Protein content of proliferating human DKFZ-BT66 pilocytic astrocytoma cells [1-220 of 5725]

DKFZ-BT66 is a patient-derived pilocytic astrocytoma line that carries the KIAA1549::BRAF fusion, which constantly drives MAPK signalling. On its own this oncogenic signal pushes the cells into oncogene-induced senescence. Adding doxycycline to the medium switches on an inducible system that keeps the cells proliferating, and these untreated cells were grown with doxycycline.

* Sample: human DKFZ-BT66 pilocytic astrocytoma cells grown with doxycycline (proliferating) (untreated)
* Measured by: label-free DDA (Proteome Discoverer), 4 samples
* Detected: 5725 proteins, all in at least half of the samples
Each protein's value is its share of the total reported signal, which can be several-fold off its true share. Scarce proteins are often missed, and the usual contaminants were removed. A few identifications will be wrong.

| Gene | Accession | Name | Abundance (ppm) |
| --- | --- | --- | --- |
| VIM | P08670 | Vimentin | 49000 |
| ACTB | P60709 | Actin, cytoplasmic 1 | 48000 |
| GAPDH | P04406 | Glyceraldehyde-3-phosphate dehydrogenase | 13000 |
| EEF1A1 | P68104 | Elongation factor 1-alpha 1 | 11000 |
| HSP90B1 | P14625 | Endoplasmin | 11000 |
| H2BC18 | Q5QNW6 | Histone H2B type 2-F | 10000 |
| PKM | P14618 | Pyruvate kinase PKM | 10000 |
| HSPA5 | P11021 | Endoplasmic reticulum chaperone BiP | 9700 |
| TUBB4B | P68371 | Tubulin beta-4B chain | 9400 |
| LGALS1 | P09382 | Galectin-1 | 9200 |
| TUBA1A | Q71U36 | Tubulin alpha-1A chain | 9000 |
| FLNA | P21333 | Filamin-A | 8500 |
| H2AZ2 | Q71UI9 | Histone H2A.V | 8400 |
| MYH9 | P35579 | Myosin-9 | 8100 |
| HSPA8 | P11142 | Heat shock cognate 71 kDa protein | 8000 |
| H4C1 | P62805 | Histone H4 | 7900 |
| ANXA2 | P07355 | Annexin A2 | 7700 |
| HSP90AA1 | P07900 | Heat shock protein HSP 90-alpha | 7500 |
| SOD2 | P04179 | Superoxide dismutase [Mn], mitochondrial | 6900 |
| PDIA3 | P30101 | Protein disulfide-isomerase A3 | 6800 |
| P4HB | P07237 | Protein disulfide-isomerase | 6500 |
| PLEC | Q15149 | Plectin | 6100 |
| CALR | P27797 | Calreticulin | 5600 |
| AHNAK | Q09666 | Neuroblast differentiation-associated protein AHNAK | 5600 |
| ENO1 | P06733 | Alpha-enolase | 5400 |
| ATP5F1B | P06576 | ATP synthase F(1) complex subunit beta, mitochondrial | 5100 |
| HSPD1 | P10809 | 60 kDa heat shock protein, mitochondrial | 5100 |
| LMNA | P02545 | Prelamin-A/C | 4800 |
| H3C1 | P68431 | Histone H3.1 | 4700 |
| EEF2 | P13639 | Elongation factor 2 | 4500 |
| PRKDC | P78527 | DNA-dependent protein kinase catalytic subunit | 4300 |
| ATP5F1A | P25705 | ATP synthase F(1) complex subunit alpha, mitochondrial | 4300 |
| TPI1 | P60174 | Triosephosphate isomerase | 4200 |
| GANAB | Q14697 | Neutral alpha-glucosidase AB | 4100 |
| ACTN1 | P12814 | Alpha-actinin-1 | 3900 |
| PPIB | P23284 | Peptidyl-prolyl cis-trans isomerase B | 3900 |
| ACTA2 | P62736 | Actin, aortic smooth muscle | 3800 |
| PLOD2 | O00469 | Procollagen-lysine,2-oxoglutarate 5-dioxygenase 2 | 3600 |
| DYNC1H1 | Q14204 | Cytoplasmic dynein 1 heavy chain 1 | 3500 |
| ANXA5 | P08758 | Annexin A5 | 3500 |
| SLC25A5 | P05141 | ADP/ATP translocase 2 | 3400 |
| ATP5PD | O75947 | ATP synthase peripheral stalk subunit d, mitochondrial | 3300 |
| HNRNPA1 | P09651 | Heterogeneous nuclear ribonucleoprotein A1 | 3200 |
| VCP | P55072 | Transitional endoplasmic reticulum ATPase | 3200 |
| HNRNPA2B1 | P22626 | Heterogeneous nuclear ribonucleoproteins A2/B1 | 3200 |
| HNRNPK | P61978 | Heterogeneous nuclear ribonucleoprotein K | 3200 |
| FN1 | P02751 | Fibronectin | 3200 |
| ALDOA | P04075 | Fructose-bisphosphate aldolase A | 3100 |
| CLTC | Q00610 | Clathrin heavy chain 1 | 3000 |
| CANX | P27824 | Calnexin | 3000 |
| PPIA | P62937 | Peptidyl-prolyl cis-trans isomerase A | 3000 |
| HSP90AB1 | P08238 | Heat shock protein HSP 90-beta | 2800 |
| TNC | P24821 | Tenascin | 2800 |
| RPS27A | P62979 | Ubiquitin-ribosomal protein eS31 fusion protein | 2700 |
| PDIA4 | P13667 | Protein disulfide-isomerase A4 | 2700 |
| NT5E | P21589 | 5'-nucleotidase | 2600 |
| FLNB | O75369 | Filamin-B | 2500 |
| TKT | P29401 | Transketolase | 2400 |
| YWHAZ | P63104 | 14-3-3 protein zeta/delta | 2400 |
| MDH2 | P40926 | Malate dehydrogenase, mitochondrial | 2400 |
| NCL | P19338 | Nucleolin | 2300 |
| EIF4A1 | P60842 | Eukaryotic initiation factor 4A-I | 2300 |
| PFN1 | P07737 | Profilin-1 | 2200 |
| ITGB1 | P05556 | Integrin beta-1 | 2200 |
| VDAC1 | P21796 | Non-selective voltage-gated ion channel VDAC1 | 2200 |
| HSPA9 | P38646 | Stress-70 protein, mitochondrial | 2200 |
| H2AC25 | Q7L7L0 | Histone H2A type 3 | 2200 |
| MSN | P26038 | Moesin | 2100 |
| FLNC | Q14315 | Filamin-C | 2100 |
| SGTA | O43765 | Small glutamine-rich tetratricopeptide repeat-containing protein alpha | 2100 |
| TLN1 | Q9Y490 | Talin-1 | 2100 |
| CFL1 | P23528 | Cofilin-1 | 2100 |
| CTSB | P07858 | Cathepsin B | 2000 |
| CKAP4 | Q07065 | Cytoskeleton-associated protein 4 | 2000 |
| NAMPT | P43490 | Nicotinamide phosphoribosyltransferase | 2000 |
| HNRNPU | Q00839 | Heterogeneous nuclear ribonucleoprotein U | 1900 |
| PRKCSH | P14314 | Glucosidase 2 subunit beta | 1900 |
| UBA1 | P22314 | Ubiquitin-like modifier-activating enzyme 1 | 1900 |
| CALU | O43852 | Calumenin | 1900 |
| ACSL4 | O60488 | Long-chain-fatty-acid--CoA ligase 4 | 1800 |
| SPTAN1 | Q13813 | Spectrin alpha chain, non-erythrocytic 1 | 1800 |
| PRDX1 | Q06830 | Peroxiredoxin-1 | 1700 |
| ANPEP | P15144 | Aminopeptidase N | 1700 |
| TPM4 | P67936 | Tropomyosin alpha-4 chain | 1700 |
| ACO2 | Q99798 | Aconitate hydratase, mitochondrial | 1700 |
| LMNB1 | P20700 | Lamin-B1 | 1700 |
| LDHA | P00338 | L-lactate dehydrogenase A chain | 1700 |
| TUFM | P49411 | Elongation factor Tu, mitochondrial | 1700 |
| ANXA1 | P04083 | Annexin A1 | 1700 |
| SERPINH1 | P50454 | Serpin H1 | 1700 |
| YWHAE | P62258 | 14-3-3 protein epsilon | 1700 |
| ANXA6 | P08133 | Annexin A6 | 1600 |
| EEF1G | P26641 | Elongation factor 1-gamma | 1600 |
| DHX9 | Q08211 | ATP-dependent RNA helicase A | 1600 |
| TXNDC5 | Q8NBS9 | Thioredoxin domain-containing protein 5 | 1600 |
| RPS3 | P23396 | Small ribosomal subunit protein uS3 | 1600 |
| PGK1 | P00558 | Phosphoglycerate kinase 1 | 1600 |
| NPM1 | P06748 | Nucleophosmin | 1600 |
| ACTN4 | O43707 | Alpha-actinin-4 | 1600 |
| HK1 | P19367 | Hexokinase-1 | 1600 |
| FERMT1 | Q9BQL6 | Fermitin family homolog 1 | 1600 |
| XRCC5 | P13010 | X-ray repair cross-complementing protein 5 | 1500 |
| S100A6 | P06703 | Protein S100-A6 | 1500 |
| RACK1 | P63244 | Small ribosomal subunit protein RACK1 | 1500 |
| HNRNPM | P52272 | Heterogeneous nuclear ribonucleoprotein M | 1500 |
| SFPQ | P23246 | Splicing factor, proline- and glutamine-rich | 1500 |
| GALNT7 | Q86SF2 | N-acetylgalactosaminyltransferase 7 | 1500 |
| ATP1A1 | P05023 | Sodium/potassium-transporting ATPase subunit alpha-1 | 1500 |
| HDGF | P51858 | Hepatoma-derived growth factor | 1500 |
| MYL6 | P60660 | Myosin light polypeptide 6 | 1500 |
| HSPE1 | P61604 | 10 kDa heat shock protein, mitochondrial | 1400 |
| HNRNPC | P07910 | Heterogeneous nuclear ribonucleoproteins C1/C2 | 1400 |
| HSPA1B | P0DMV9 | Heat shock 70 kDa protein 1B | 1400 |
| SPTBN1 | Q01082 | Spectrin beta chain, non-erythrocytic 1 | 1400 |
| ILF3 | Q12906 | Interleukin enhancer-binding factor 3 | 1400 |
| VDAC2 | P45880 | Non-selective voltage-gated ion channel VDAC2 | 1400 |
| HYOU1 | Q9Y4L1 | Hypoxia up-regulated protein 1 | 1400 |
| GLUD1 | P00367 | Glutamate dehydrogenase 1, mitochondrial | 1300 |
| ATP2A2 | P16615 | Sarcoplasmic/endoplasmic reticulum calcium ATPase 2 | 1300 |
| SNF8 | Q96H20 | Vacuolar-sorting protein SNF8 | 1300 |
| HLA-A | P04439 | HLA class I histocompatibility antigen, A alpha chain | 1300 |
| LDHB | P07195 | L-lactate dehydrogenase B chain | 1300 |
| DDX39B | Q13838 | Spliceosome RNA helicase DDX39B | 1300 |
| PSAP | P07602 | Prosaposin | 1300 |
| TUBB | P07437 | Tubulin beta chain | 1300 |
| EIF4G1 | Q04637 | Eukaryotic translation initiation factor 4 gamma 1 | 1300 |
| TAGLN2 | P37802 | Transgelin-2 | 1300 |
| DDX17 | Q92841 | Probable ATP-dependent RNA helicase DDX17 | 1300 |
| XRCC6 | P12956 | X-ray repair cross-complementing protein 6 | 1200 |
| IQGAP1 | P46940 | Ras GTPase-activating-like protein IQGAP1 | 1200 |
| RPSA | P08865 | Small ribosomal subunit protein uS2 | 1200 |
| RAN | P62826 | GTP-binding nuclear protein Ran | 1200 |
| RPN1 | P04843 | Dolichyl-diphosphooligosaccharide--protein glycosyltransferase subunit 1 | 1200 |
| IDH2 | P48735 | Isocitrate dehydrogenase [NADP], mitochondrial | 1200 |
| HADHA | P40939 | Trifunctional enzyme subunit alpha, mitochondrial | 1200 |
| SND1 | Q7KZF4 | Staphylococcal nuclease domain-containing protein 1 | 1200 |
| PRDX3 | P30048 | Thioredoxin-dependent peroxide reductase, mitochondrial | 1200 |
| HNRNPL | P14866 | Heterogeneous nuclear ribonucleoprotein L | 1200 |
| PGAM1 | P18669 | Phosphoglycerate mutase 1 | 1200 |
| RPL4 | P36578 | Large ribosomal subunit protein uL4 | 1200 |
| PTBP1 | P26599 | Polypyrimidine tract-binding protein 1 | 1100 |
| HNRNPD | Q14103 | Heterogeneous nuclear ribonucleoprotein D0 | 1100 |
| LMNB2 | Q03252 | Lamin-B2 | 1100 |
| VCL | P18206 | Vinculin | 1100 |
| MVP | Q14764 | Major vault protein | 1100 |
| EEF1D | P29692 | Elongation factor 1-delta | 1100 |
| MATR3 | P43243 | Matrin-3 | 1100 |
| HNRNPH2 | P55795 | Heterogeneous nuclear ribonucleoprotein H2 | 1100 |
| HNRNPA3 | P51991 | Heterogeneous nuclear ribonucleoprotein A3 | 1100 |
| CD44 | P16070 | CD44 antigen | 1000 |
| SRRM2 | Q9UQ35 | Serine/arginine repetitive matrix protein 2 | 1000 |
| CS | O75390 | Citrate synthase, mitochondrial | 1000 |
| CCT4 | P50991 | T-complex protein 1 subunit delta | 1000 |
| RRBP1 | Q9P2E9 | Ribosome-binding protein 1 | 1000 |
| CCT8 | P50990 | T-complex protein 1 subunit theta | 1000 |
| GOT2 | P00505 | Aspartate aminotransferase, mitochondrial | 1000 |
| RPLP0 | P05388 | Large ribosomal subunit protein uL10 | 1000 |
| NONO | Q15233 | Non-POU domain-containing octamer-binding protein | 990 |
| MCM2 | P49736 | DNA replication licensing factor MCM2 | 980 |
| SLC25A3 | Q00325 | Solute carrier family 25 member 3 | 970 |
| CCT2 | P78371 | T-complex protein 1 subunit beta | 950 |
| DLST | P36957 | Dihydrolipoyllysine-residue succinyltransferase component of 2-oxoglutarate dehydrogenase complex, mitochondrial | 950 |
| PDIA6 | Q15084 | Protein disulfide-isomerase A6 | 940 |
| MAP4 | P27816 | Microtubule-associated protein 4 | 940 |
| AHSA1 | O95433 | Activator of 90 kDa heat shock protein ATPase homolog 1 | 930 |
| GSTO1 | P78417 | Glutathione S-transferase omega-1 | 930 |
| LRP1 | Q07954 | Prolow-density lipoprotein receptor-related protein 1 | 920 |
| PABPC1 | P11940 | Polyadenylate-binding protein 1 | 920 |
| WDR1 | O75083 | WD repeat-containing protein 1 | 920 |
| H2BC20P | Q6DN03 | Putative histone H2B type 2-C | 920 |
| ARF1 | P84077 | ADP-ribosylation factor 1 | 920 |
| HDLBP | Q00341 | Vigilin | 920 |
| PCBP1 | Q15365 | Poly(rC)-binding protein 1 | 920 |
| CCT5 | P48643 | T-complex protein 1 subunit epsilon | 900 |
| UCHL1 | P09936 | Ubiquitin carboxyl-terminal hydrolase isozyme L1 | 900 |
| CLIC1 | O00299 | Chloride intracellular channel protein 1 | 900 |
| NUMA1 | Q14980 | Nuclear mitotic apparatus protein 1 | 900 |
| LGALS3 | P17931 | Galectin-3 | 890 |
| LRPPRC | P42704 | Leucine-rich PPR motif-containing protein, mitochondrial | 890 |
| RNASEH2A | O75792 | Ribonuclease H2 subunit A | 890 |
| NME2 | P22392 | Nucleoside diphosphate kinase B | 890 |
| ATP5PB | P24539 | ATP synthase peripheral stalk subunit b, mitochondrial | 880 |
| PDLIM4 | P50479 | PDZ and LIM domain protein 4 | 880 |
| TGFBI | Q15582 | Transforming growth factor-beta-induced protein ig-h3 | 880 |
| TRIM28 | Q13263 | Transcription intermediary factor 1-beta | 880 |
| RCN1 | Q15293 | Reticulocalbin-1 | 880 |
| CCT7 | Q99832 | T-complex protein 1 subunit eta | 870 |
| ACADVL | P49748 | Very long-chain specific acyl-CoA dehydrogenase, mitochondrial | 870 |
| UQCRC1 | P31930 | Cytochrome b-c1 complex subunit 1, mitochondrial | 860 |
| AKAP12 | Q02952 | A-kinase anchor protein 12 | 860 |
| PRDX4 | Q13162 | Peroxiredoxin-4 | 860 |
| AP2A1 | O95782 | AP-2 complex subunit alpha-1 | 850 |
| STIP1 | P31948 | Stress-induced-phosphoprotein 1 | 840 |
| COL12A1 | Q99715 | Collagen alpha-1(XII) chain | 840 |
| OGDH | Q02218 | 2-oxoglutarate dehydrogenase complex component E1 | 840 |
| UQCRC2 | P22695 | Cytochrome b-c1 complex subunit 2, mitochondrial | 830 |
| PRRC1 | Q96M27 | Protein PRRC1 | 830 |
| PSMD2 | Q13200 | 26S proteasome non-ATPase regulatory subunit 2 | 830 |
| CAPZB | P47756 | F-actin-capping protein subunit beta | 830 |
| TMSB4X | P62328 | Thymosin beta-4 | 820 |
| KHSRP | Q92945 | Far upstream element-binding protein 2 | 820 |
| ACLY | P53396 | ATP-citrate synthase | 810 |
| HNRNPUL2 | Q1KMD3 | Heterogeneous nuclear ribonucleoprotein U-like protein 2 | 810 |
| RAB1B | Q9H0U4 | Ras-related protein Rab-1B | 800 |
| CCT3 | P49368 | T-complex protein 1 subunit gamma | 800 |
| SYNCRIP | O60506 | Heterogeneous nuclear ribonucleoprotein Q | 800 |
| SDHA | P31040 | Succinate dehydrogenase [ubiquinone] flavoprotein subunit, mitochondrial | 800 |
| SRRM1 | Q8IYB3 | Serine/arginine repetitive matrix protein 1 | 790 |
| PA2G4 | Q9UQ80 | Proliferation-associated protein 2G4 | 790 |
| PRDX6 | P30041 | Peroxiredoxin-6 | 790 |
| FASN | P49327 | Fatty acid synthase | 790 |
| MYL12B | O14950 | Myosin regulatory light chain 12B | 790 |
| GLG1 | Q92896 | Golgi apparatus protein 1 | 790 |
| CTSD | P07339 | Cathepsin D | 780 |
| COPA | P53621 | Coatomer subunit alpha | 780 |
| EIF3A | Q14152 | Eukaryotic translation initiation factor 3 subunit A | 780 |
| PSMD5 | Q16401 | 26S proteasome non-ATPase regulatory subunit 5 | 780 |
| PHB2 | Q99623 | Prohibitin-2 | 770 |
| B2M | P61769 | Beta-2-microglobulin | 770 |
| HSD17B10 | Q99714 | 3-hydroxyacyl-CoA dehydrogenase type-2 | 770 |

The top of the list is dominated by cytoskeletal proteins (vimentin, actin, tubulins, filamin-A, myosin-9), glycolytic enzymes and endoplasmic reticulum chaperones. The prominence of ER folding machinery (endoplasmin, BiP, protein disulfide-isomerases, calreticulin) fits cells that secrete a lot of protein.